Title: Proteins in canine proximal colon mucus compared with jejunal mucus

Mucus was scraped from the inner surface of jejunum and proximal colon taken after euthanasia from a research-colony dog and a privately owned dog with no gastrointestinal disease. Proteins were digested after glycan removal with PNGase F and measured by label-free mass spectrometry. The jejunum is a main site of nutrient digestion and absorption. The proximal colon hosts a dense bacterial population and is lined by a thicker mucus layer.

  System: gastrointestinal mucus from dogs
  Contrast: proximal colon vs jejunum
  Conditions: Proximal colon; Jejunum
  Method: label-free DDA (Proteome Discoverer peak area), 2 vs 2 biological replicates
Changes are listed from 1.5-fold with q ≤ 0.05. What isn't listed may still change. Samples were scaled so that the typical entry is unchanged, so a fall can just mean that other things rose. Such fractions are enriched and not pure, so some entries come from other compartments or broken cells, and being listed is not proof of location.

Of 1925 proteins tested, 24 were higher and 27 lower in “Proximal colon” than in “Jejunum”.

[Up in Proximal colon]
  IGKC, Immunoglobulin kappa constant [F1PNY2]  93x
  LOC100856515, PKS_ER domain-containing protein [E2RHR8]  68x
  PON2, Serum paraoxonase/arylesterase 2 [F1PSG5]  67x
  GDPD3, Glycerophosphodiester phosphodiesterase domain containing 3 [F6UXV7]  40x
  DMBT1, Deleted in malignant brain tumors 1 [L7N0D6]  40x
  NT5C3A, 5'-nucleotidase [E2QYZ2]  34x
  FAM162A, Family with sequence similarity 162 member A [E2QRU5]  24x
  HK1, Hexokinase 1 [A0A5F4DB28]  24x
  A0A5F4C1C4, Uncharacterized protein  22x
  IGHM, Immunoglobulin heavy constant mu [J9NVC6]  22x
  A0A5F4CRU2, Ig-like domain-containing protein  19x
  ANXA8L1, Annexin [A0A5F4D0H4]  16x
  CLIC4, Chloride intracellular channel protein [E2RGI4]  16x
  ETHE1, ETHE1 persulfide dioxygenase [E2RFL0]  15x
  ADH5, S-(hydroxymethyl)glutathione dehydrogenase [F1PLM5]  13x
  FUCA1, Alpha-L-fucosidase [A0A5F4BUE1]  13x
  PRDX6, Peroxiredoxin [F1PC59]  11x
  NIBAN2, Niban apoptosis regulator 2 [E2RR68]  8.4x
  BSG, Basigin [A0A5F4CR91]  8.3x
  STOM, Stomatin [F1PFS1]  8x
  H9GWA3, Uncharacterized protein  7.3x
  PIGR, Uncharacterized protein [F6Y6T8]  5.8x
  GPA33, Glycoprotein A33 [A0A5F4DDD9]  4.7x
  AOC1, Amine oxidase [F1PVS5]  4.2x

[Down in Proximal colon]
  LCT, Lactase [A0A5F4C816]  120x
  MTTP, Microsomal triglyceride transfer protein [A0A5F4CS80]  65x
  MME, Uncharacterized protein [J9NRW1]  58x
  GDA, Guanine deaminase [A0A5F4CSH3]  57x
  ADA, Adenosine deaminase [F1PKY3]  44x
  PCK1, Phosphoenolpyruvate carboxykinase 1 [F1PAM0]  41x
  GK, Uncharacterized protein [A0A5F4D0Q7]  38x
  LOC475818, C-type lectin domain-containing protein [A0A5F4D1L5]  33x
  RBP2, Retinol binding protein 2 [E2R639]  22x
  SLC3A2, Aamy domain-containing protein [F1PRC5]  21x
  APOA4, Apolipoprotein A-IV [A0A5S6CZL3]  18x
  LOC474938, Uncharacterized protein [F1PPT0]  16x
  XPNPEP1, X-prolyl aminopeptidase 1 [F1PQF1]  13x
  CLIC5, Chloride intracellular channel protein [A0A5F4D791]  9.9x
  PEPD, Peptidase D [F1PNS6]  9.3x
  GPD1L, Glycerol-3-phosphate dehydrogenase [F1PQR9]  9x
  LOC489851, Uncharacterized protein [F1PK04]  8.5x
  CNDP2, Carnosine dipeptidase 2 [E2R134]  7.6x
  AKR1E2, Aldo-keto reductase family 1 member E2 [J9NSI8]  7.5x
  ENPEP, Aminopeptidase [F6XRM5]  7.3x
  SGPL1, Sphingosine-1-phosphate lyase 1 [E2RME9]  7x
  EHD1, EH domain containing 1 [A0A5F4CD57]  7x
  CKB, Creatine kinase B-type [A0A5F4CWJ7]  6.4x
  ARHGDIB, Rho GDP dissociation inhibitor beta [E2RAL0]  5.9x
  SI, Sucrase-isomaltase [F1PFI4]  5.8x
  PNP, Purine nucleoside phosphorylase [A0A5F4DDK9]  5.2x
  XDH, Xanthine dehydrogenase [J9JHQ2]  5x

Proteins higher in jejunal mucus are largely brush-border and absorptive enterocyte proteins, such as lactase, sucrase-isomaltase, MTTP, apolipoprotein A-IV and retinol-binding protein 2, which fits small-intestinal digestion and fat and vitamin A uptake. The colonic side is richer in mucosal immune and defence proteins (immunoglobulin kappa and mu chains, PIGR, DMBT1) and in ETHE1, which detoxifies bacterially produced hydrogen sulfide. Scraped mucus carries shed epithelial cells, so many of these differences reflect the underlying epithelium, and tissue from the research dog was kept in cold buffer for several hours before collection.